**DUF5667 domain-containing protein (SCO3324) in Streptomyces coelicolor**

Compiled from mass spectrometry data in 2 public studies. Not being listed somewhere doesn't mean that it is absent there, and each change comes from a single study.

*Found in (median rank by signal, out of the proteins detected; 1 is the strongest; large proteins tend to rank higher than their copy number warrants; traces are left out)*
cultured cells [#850 of 1900 (2 studies, 660 to 1000)]

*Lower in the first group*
Streptomyces coelicolor colonies grown on SFM agar; strain 2H1I vs wild type: 5× (n=3)
Streptomyces coelicolor colonies grown on SFM agar; strain 9H1A vs wild type: 4.2× (n=3)